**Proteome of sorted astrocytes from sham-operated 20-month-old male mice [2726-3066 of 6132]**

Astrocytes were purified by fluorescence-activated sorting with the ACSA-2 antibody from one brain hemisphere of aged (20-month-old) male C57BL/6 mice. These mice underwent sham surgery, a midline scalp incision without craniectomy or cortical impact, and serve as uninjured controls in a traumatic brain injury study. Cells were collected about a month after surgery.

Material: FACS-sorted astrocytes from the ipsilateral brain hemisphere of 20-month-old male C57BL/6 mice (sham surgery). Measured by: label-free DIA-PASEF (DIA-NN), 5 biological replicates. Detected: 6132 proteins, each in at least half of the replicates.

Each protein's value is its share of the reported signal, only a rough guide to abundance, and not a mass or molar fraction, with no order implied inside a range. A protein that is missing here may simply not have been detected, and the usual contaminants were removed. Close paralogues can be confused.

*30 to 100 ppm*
- Alpha-actinin-2 (Actn2)
- Actin-related protein 10 (Actr10)
- Acireductone dioxygenase (Adi1)
- Agrin (Agrn)
- Aminoacyl tRNA synthase complex-interacting multifunctional protein 2 (Aimp2)
- A-kinase anchor protein 12 (Akap12)
- Alkaline phosphatase, tissue-nonspecific isozyme (Alpl)
- Protein angel homolog 2 (Angel2)
- Ankyrin-3 (Ank3)
- AP-1 complex subunit gamma-1 (Ap1g1)
- ADP-ribosylation factor GTPase-activating protein 1 (Arfgap1)
- Rho GTPase-activating protein 12 (Arhgap12)
- ADP-ribosylation factor-like protein 5A (Arl5a)
- Aryl hydrocarbon receptor nuclear translocator 2 (Arnt2)
- Set1/Ash2 histone methyltransferase complex subunit ASH2 (Ash2l)
- Cyclic AMP-dependent transcription factor ATF-7 (Atf7)
- Atlastin-2 (Atl2)
- Plasma membrane calcium-transporting ATPase 2 (Atp2b2)
- V-type proton ATPase subunit S1 (Atp6ap1)
- V-type proton ATPase subunit D (Atp6v1d)
- Beta-2-microglobulin (B2m)
- BAG family molecular chaperone regulator 1 (Bag1)
- BAR/IMD domain-containing adapter protein 2 (Baiap2)
- Gamma-butyrobetaine dioxygenase (Bbox1)
- Basal cell adhesion molecule (Bcam)
- Branched-chain-amino-acid aminotransferase, cytosolic (Bcat1)
- Bcl-2-like protein 2 (Bcl2l2)
- BLOC-1-related complex subunit 7 (Borcs7)
- Bisphosphoglycerate mutase (Bpgm)
- Bromodomain PHD finger transcription factor (Bptf)
- Bromodomain-containing protein 3 (Brd3)
- Bromodomain-containing protein 8 (Brd8)
- BRO1 domain-containing protein BROX (Brox)
- eIF5-mimic protein 1 (Bzw2)
- Multifunctional protein CAD (Cad)
- Calcium-dependent secretion activator 1 (Cadps)
- Calmodulin-like protein 4 (Calml4)
- Soluble calcium-activated nucleotidase 1 (Cant1)
- Chromobox protein homolog 1 (Cbx1)
- Coiled-coil domain-containing protein 126 (Ccdc126)
- Coiled-coil domain-containing protein 141 (Ccdc141)
- Coiled-coil domain-containing protein 40 (Ccdc40)
- Parafibromin (Cdc73)
- CDKN2A-interacting protein (Cdkn2aip)
- Protein CDV3 (Cdv3)
- Choline/ethanolaminephosphotransferase 1 (Cept1)
- Cilia- and flagella-associated protein 20 (Cfap20)
- Charged multivesicular body protein 1a (Chmp1a)
- Charged multivesicular body protein 2a (Chmp2a)
- Charged multivesicular body protein 2b (Chmp2b)
- Clathrin interactor 1 (Clint1)
- ATP-dependent clpX-like chaperone, mitochondrial (Clpx)
- Calsyntenin-1 (Clstn1)
- CCR4-NOT transcription complex subunit 1 (Cnot1)
- Cordon-bleu protein-like 1 (Cobll1)
- COMM domain-containing protein 10 (Commd10)
- COMM domain-containing protein 9 (Commd9)
- Ubiquinone biosynthesis O-methyltransferase, mitochondrial (Coq3)
- Coronin-1A (Coro1a)
- Oxygen-dependent coproporphyrinogen-III oxidase, mitochondrial (Cpox)
- Histone lysine acetyltransferase CREBBP (Crebbp)
- Crooked neck-like protein 1 (Crnkl1)
- Casein kinase I isoform alpha (Csnk1a1)
- Catenin delta-2 (Ctnnd2)
- Cathepsin F (Ctsf)
- Copper homeostasis protein cutC homolog (Cutc)
- Sterol 26-hydroxylase, mitochondrial (Cyp27a1)
- Cytochrome P450 2D26 (Cyp2d26)
- Leukotriene-B4 omega-hydroxylase 3 (Cyp4f14)
- Dynactin subunit 6 (Dctn6)
- DCN1-like protein 1 (Dcun1d1)
- Probable ATP-dependent RNA helicase DDX49 (Ddx49)
- DENN domain-containing protein 10 (Dennd10)
- DnaJ homolog subfamily B member 12 (Dnajb12)
- DnaJ homolog subfamily C member 10 (Dnajc10)
- DnaJ homolog subfamily C member 7 (Dnajc7)
- Dihydropyrimidinase-related protein 4 (Dpysl4)
- Protein Dr1 (Dr1)
- Double zinc ribbon and ankyrin repeat-containing protein 1 (Dzank1)
- Enoyl-CoA hydratase domain-containing protein 2, mitochondrial (Echdc2)
- EGF-like repeat and discoidin I-like domain-containing protein 3 (Edil3)
- Epidermal growth factor receptor (Egfr)
- Peroxisomal bifunctional enzyme (Ehhadh)
- Eukaryotic translation initiation factor 2A (Eif2a)
- Eukaryotic translation initiation factor 4 gamma 2 (Eif4g2)
- Protein 4.1 (Epb41)
- Extended synaptotagmin-1 (Esyt1)
- Exocyst complex component 3 (Exoc3)
- Exocyst complex component 7 (Exoc7)
- Exosome complex component RRP41 (Exosc4)
- Protein FAM168A (Fam168a)
- Glycosaminoglycan xylosylkinase (Fam20b)
- Phenylalanine--tRNA ligase alpha subunit (Farsa)
- Flotillin-2 (Flot2)
- Gamma-aminobutyric acid type B receptor subunit 1 (Gabbr1)
- Galactocerebrosidase (Galc)
- UDP-glucose 4-epimerase (Gale)
- Galactokinase (Galk1)
- Trifunctional purine biosynthetic protein adenosine-3 (Gart)
- 2-amino-3-ketobutyrate coenzyme A ligase, mitochondrial (Gcat)
- Guanine deaminase (Gda)
- FAD-linked sulfhydryl oxidase ALR (Gfer)
- Glutamine--fructose-6-phosphate aminotransferase [isomerizing] 1 (Gfpt1)
- Growth hormone-inducible transmembrane protein (Ghitm)
- Glucose-induced degradation protein 8 homolog (Gid8)
- Predicted gene, 19935 (Gm19935)
- GDP-mannose 4,6 dehydratase (Gmds)
- Guanine nucleotide-binding protein G(I)/G(S)/G(O) subunit gamma-11 (Gng11)
- Golgin subfamily A member 3 (Golga3)
- Golgi membrane protein 1 (Golm1)
- Golgi reassembly-stacking protein 1 (Gorasp1)
- Golgi SNAP receptor complex member 1 (Gosr1)
- G protein pathway suppressor 2 (Gps2)
- PTB domain-containing engulfment adapter protein 1 (Gulp1)
- Hydroxyacylglutathione hydrolase-like protein (Haghl)
- Potassium/sodium hyperpolarization-activated cyclic nucleotide-gated channel 2 (Hcn2)
- 5'-deoxynucleotidase HDDC2 (Hddc2)
- High mobility group protein B2 (Hmgb2)
- 3-keto-steroid reductase/17-beta-hydroxysteroid dehydrogenase 7 (Hsd17b7)
- E3 ubiquitin-protein ligase HUWE1 (Huwe1)
- Huntingtin-interacting protein K (Hypk)
- Iron-sulfur cluster assembly factor IBA57, mitochondrial (Iba57)
- Intraflagellar transport protein 22 homolog (Ift22)
- Intraflagellar transport protein 27 homolog (Ift27)
- U3 small nucleolar ribonucleoprotein protein IMP3 (Imp3)
- Inhibitor of growth protein 3 (Ing3)
- Insulin receptor-related protein (Insrr)
- Integrator complex subunit 12 (Ints12)
- Integrator complex subunit 13 (IntS13)
- Interferon regulatory factor 2-binding protein 2 (Irf2bp2)
- Integrin alpha-7 (Itga7)
- Integrin beta-5 (Itgb5)
- Integral membrane protein 2C (Itm2c)
- Kinesin light chain 4 (Klc4)
- Ragulator complex protein LAMTOR2 (Lamtor2)
- Ragulator complex protein LAMTOR3 (Lamtor3)
- Leucine--tRNA ligase, cytoplasmic (Lars1)
- Delta(14)-sterol reductase LBR (Lbr)
- Lysocardiolipin acyltransferase 1 (Lclat1)
- Leucine carboxyl methyltransferase 1 (Lcmt1)
- Inner nuclear membrane protein Man1 (Lemd3)
- LIM domain and actin-binding protein 1 (Lima1)
- Lysosomal acid lipase/cholesteryl ester hydrolase (Lipa)
- Endoplasmic reticulum junction formation protein lunapark (Lnpk)
- Leucine-rich repeat-containing protein 47 (Lrrc47)
- Lanosterol synthase (Lss)
- Lysosomal alpha-mannosidase (Man2b1)
- Epididymis-specific alpha-mannosidase (Man2b2)
- Alpha-mannosidase 2C1 (Man2c1)
- Dual specificity mitogen-activated protein kinase kinase 6 (Map2k6)
- Mitogen-activated protein kinase 9 (Mapk9)
- Membrane-bound glycerophospholipid O-acyltransferase 2 (Mboat2)
- Magnesium-dependent phosphatase 1 (Mdp1)
- Mediator of RNA polymerase II transcription subunit 10 (Med10)
- Mediator of RNA polymerase II transcription subunit 21 (Med21)
- Protein MEMO1 (Memo1)
- Methionine aminopeptidase 1 (Metap1)
- Mitofusin-1 (Mfn1)
- [F-actin]-monooxygenase MICAL1 (Mical1)
- MOB kinase activator 1B (Mob1b/Mob1a)
- Molybdopterin synthase sulfur carrier subunit (Mocs2)
- Large ribosomal subunit protein mL38 (Mrpl38)
- Large ribosomal subunit protein mL43 (Mrpl43)
- Large ribosomal subunit protein mL45 (Mrpl45)
- Large ribosomal subunit protein mL49 (Mrpl49)
- Small ribosomal subunit protein mS27 (Mrps27)
- Small ribosomal subunit protein bS1m (Mrps28)
- Small ribosomal subunit protein uS7m (Mrps7)
- Mitochondrial fission regulator 1-like (Mtfr1l)
- Mitochondrial transcription rescue factor 1 (Mtres1)
- Unconventional myosin-Ic (Myo1c)
- Mitotic-spindle organizing protein 1 (Mzt1)
- Neutral cholesterol ester hydrolase 1 (Nceh1)
- Nuclear receptor coactivator 1 (Ncoa1)
- Nuclear receptor coactivator 2 (Ncoa2)
- Nucleoporin NDC1 (Ndc1)
- Complex I intermediate-associated protein 30, mitochondrial (Ndufaf1)
- Arginine-hydroxylase NDUFAF5, mitochondrial (Ndufaf5)
- Negative elongation factor D (Nelfcd)
- Neurofascin (Nfasc)
- Nuclear factor 1 X-type (Nfix)
- Nuclear transcription factor Y subunit gamma (Nfyc)
- Na(+)/H(+) exchange regulatory cofactor NHE-RF2 (Nherf2)
- NHL repeat-containing protein 3 (Nhlrc3)
- Nicotinamide/nicotinic acid mononucleotide adenylyltransferase 1 (Nmnat1)
- RNA-binding protein Nova-1 (Nova1)
- NPC intracellular cholesterol transporter 1 (Npc1)
- NPC intracellular cholesterol transporter 2 (Npc2)
- 5'(3')-deoxyribonucleotidase, mitochondrial (Nt5m)
- NudC domain-containing protein 3 (Nudcd3)
- Acyl-coenzyme A diphosphatase NUDT19 (Nudt19)
- FMR1-interacting protein NUFIP2 (Nufip2)
- Oligosaccharyltransferase complex subunit OSTC (Ostc)
- Oxidoreductase-like domain-containing protein 1 (Oxld1)
- Oxidoreductase NAD-binding domain-containing protein 1 (Oxnad1)
- 3-oxoacyl-[acyl-carrier-protein] synthase, mitochondrial (Oxsm)
- Polyadenylate-binding protein (Pabpc4)
- Platelet-activating factor acetylhydrolase IB subunit alpha2 (Pafah1b2)
- Pre-B-cell leukemia transcription factor-interacting protein 1 (Pbxip1)
- [Pyruvate dehydrogenase (acetyl-transferring)] kinase isozyme 1, mitochondrial (Pdk1)
- Peroxisomal trans-2-enoyl-CoA reductase (Pecr)
- Peroxisomal membrane protein PEX14 (Pex14)
- Protein-glucosylgalactosylhydroxylysine glucosidase (Pgghg)
- Polyhomeotic-like protein 3 (Phc3)
- PHD finger protein 20-like protein 1 (Phf20l1)
- PHD finger protein 3 (Phf3)
- Phytanoyl-CoA dioxygenase domain-containing protein 1 (Phyhd1)
- Pirin (Pir)
- PITH domain-containing protein 1 (Pithd1)
- Plakophilin-4 (Pkp4)
- Inactive phospholipase C-like protein 1 (Plcl1)
- N-fatty-acyl-amino acid synthase/hydrolase PM20D1 (Pm20d1)
- Centrosomal protein POC5 (Poc5)
- Protein O-glucosyltransferase 3 (Poglut3)
- Polymerase delta-interacting protein 3 (Poldip3)
- DNA-directed RNA polymerases I and III subunit RPAC1 (Polr1c)
- DNA-directed RNA polymerase III subunit RPC8 (Polr3h)
- POU domain, class 3, transcription factor 3 (Pou3f3)
- Peptidyl-prolyl cis-trans isomerase E (Ppie)
- Serine/threonine-protein phosphatase 4 regulatory subunit 2 (Ppp4r2)
- Serine/threonine-protein phosphatase 4 regulatory subunit 3A (Ppp4r3a)
- Histone-lysine N-methyltransferase PRDM16 (Prdm16)
- cAMP-dependent protein kinase type II-beta regulatory subunit (Prkar2b)
- Prolyl-tRNA synthetase associated domain-containing protein 1 (Prorsd1)
- U4/U6 small nuclear ribonucleoprotein Prp3 (Prpf3)
- 26S proteasome non-ATPase regulatory subunit 10 (Psmd10)
- Prostaglandin E synthase (Ptges)
- UPF0235 protein C15orf40 homolog (Q9CRC3)
- Ras-related protein Rab-4B (Rab4b)
- Ras-related protein Ral-B (Ralb)
- Ras GTPase-activating protein 2 (Rasa2)
- Ribonucleoprotein PTB-binding 1 (Raver1)
- Retinoblastoma-binding protein 5 (Rbbp5)
- RNA-binding protein 12B-B (Rbm12b2)
- RNA-binding protein 15 (Rbm15)
- RNA binding motif protein 6 (Rbm6)
- RNA-binding protein 7 (Rbm7)
- Protein RCC2 (Rcc2)
- Retinol dehydrogenase 14 (Rdh14)
- Riboflavin kinase (Rfk)
- Raftlin-2 (Rftn2)
- Regulator of G-protein signaling 7 (Rgs7)
- Rho-related GTP-binding protein RhoB (Rhob)
- Rho-related GTP-binding protein RhoC (Rhoc)
- E3 ubiquitin-protein ligase RING1 (Ring1)
- Ribonuclease T2-A (Rnaset2a/Rnaset2b)
- E3 ubiquitin-protein ligase RNF14 (Rnf14)
- E3 ubiquitin-protein ligase RNF181 (Rnf181)
- Replication protein A 32 kDa subunit (Rpa2)
- Replication protein A 14 kDa subunit (Rpa3)
- Large ribosomal subunit protein uL16 (Rpl10)
- Large ribosomal subunit protein uL29 (Rpl35)
- Small ribosomal subunit protein uS14 (Rps29)
- Radial spoke head protein 4 homolog A (Rsph4a)
- NAD(P)H oxidoreductase RTN4IP1, mitochondrial (Rtn4ip1)
- RWD domain-containing protein 4 (Rwdd4)
- Spliceosome associated factor 3, U4/U6 recycling protein (Sart3)
- SR-related CTD-associated factor 11 (Scaf11)
- Secretory carrier-associated membrane protein 1 (Scamp1)
- Secretogranin-2 (Scg2)
- Stromal cell-derived factor 2-like protein 1 (Sdf2l1)
- Signal peptidase complex catalytic subunit SEC11A (Sec11a)
- Selenoprotein F (Selenof)
- Selenoprotein M (Selenom)
- Selenide, water dikinase 2 (Sephs2)
- Septin-10 (Septin10)
- Alpha-1-antitrypsin 1-1 (Serpina1a)
- Neuroserpin (Serpini1)
- Seizure 6-like protein 2 (Sez6l2)
- Sigma non-opioid intracellular receptor 1 (Sigmar1)
- Solute carrier family 15 member 2 (Slc15a2)
- Choline transporter-like protein 2 (Slc44a2)
- STE20-like serine/threonine-protein kinase (Slk)
- SAFB-like transcription modulator (Sltm)
- Pre-mRNA-splicing factor SLU7 (Slu7)
- Cyclic GMP-AMP phosphodiesterase SMPDL3A (Smpdl3a)
- Sorting nexin-9 (Snx9)
- Sterol O-acyltransferase 1 (Soat1)
- Sorbin and SH3 domain-containing protein 2 (Sorbs2)
- Sortilin-related receptor (Sorl1)
- Transcription factor SOX-9 (Sox9)
- Mitochondria-eating protein (Spata18)
- Signal peptidase complex subunit 3 (Spcs3)
- Cytospin-A (Specc1l)
- Maspardin (Spg21)
- SPRY domain-containing protein 4 (Spryd4)
- Proto-oncogene tyrosine-protein kinase Src (Src)
- Signal recognition particle subunit SRP68 (Srp68)
- Signal recognition particle subunit SRP72 (Srp72)
- Signal recognition particle receptor subunit alpha (Srpra)
- Signal transducer and activator of transcription 3 (Stat3)
- Serine/threonine-protein kinase 24 (Stk24)
- Syntaxin-binding protein 5 (Stxbp5)
- Syntaxin-binding protein 6 (Stxbp6)
- Transcription elongation factor SPT6 (Supt6h)
- Protein TASOR (Tasor)
- Transducin beta-like protein 3 (Tbl3)
- Tudor and KH domain-containing protein (Tdrkh)
- Tuftelin-interacting protein 11 (Tfip11)
- Transferrin receptor protein 1 (Tfrc)
- Threonine synthase-like 1 (Thnsl1)
- THO complex subunit 2 (Thoc2)
- THO complex subunit 5 homolog (Thoc5)
- Mitochondrial import inner membrane translocase subunit Tim23 (Timm23)
- Mitochondrial import inner membrane translocase subunit TIM44 (Timm44)
- Talin-2 (Tln2)
- Transmembrane and coiled-coil domains protein 1 (Tmcc1)
- Transmembrane emp24 domain-containing protein 1 (Tmed1)
- Transmembrane protein 87A (Tmem87a)
- TOM1-like protein 1 (Tom1l1)
- Trafficking protein particle complex subunit 2-like protein (Trappc2l)
- Trafficking protein particle complex subunit 6B (Trappc6b)
- Trafficking protein particle complex 8 (Trappc8)
- E3 ubiquitin-protein ligase TRIM33 (Trim33)
- Transient receptor potential cation channel subfamily M member 3 (Trpm3)
- Tetraspanin-3 (Tspan3)
- Thiosulfate sulfurtransferase/rhodanese-like domain-containing protein 3 (Tstd3)
- Tubulin--tyrosine ligase-like protein 12 (Ttll12)
- Protein tweety homolog 3 (Ttyh3)
- NEDD8-activating enzyme E1 catalytic subunit (Uba3)
- Ubiquitin-like protein 3 (Ubl3)
- Ubiquitin-like domain-containing CTD phosphatase 1 (Ublcp1)
- UBX domain-containing protein 7 (Ubxn7)
- 2-hydroxyacylsphingosine 1-beta-galactosyltransferase (Ugt8)
- Uridine 5'-monophosphate synthase (Umps)
- Ubiquitin carboxyl-terminal hydrolase 39 (Usp39)
- Vesicle-associated membrane protein 4 (Vamp4)
- Synaptic vesicle membrane protein VAT-1 homolog-like (Vat1l)
- Vacuolar protein sorting-associated protein 18 homolog (Vps18)
- Vacuolar protein sorting-associated protein 41 homolog (Vps41)
- Vesicle transport through interaction with t-SNAREs homolog 1B (Vti1b)
- WD repeat-containing protein 18 (Wdr18)
- WD repeat-containing protein 48 (Wdr48)
- Protein KIBRA (Wwc1)
- Exportin-7 (Xpo7)
- X-ray repair cross-complementing protein 6 (Xrcc6)
- Transcriptional coactivator YAP1 (Yap1)
- YEATS domain-containing protein 4 (Yeats4)
- YTH domain-containing family protein 2 (Ythdf2)
- Palmitoyltransferase ZDHHC17 (Zdhhc17)
- Zinc finger FYVE domain-containing protein 21 (Zfyve21)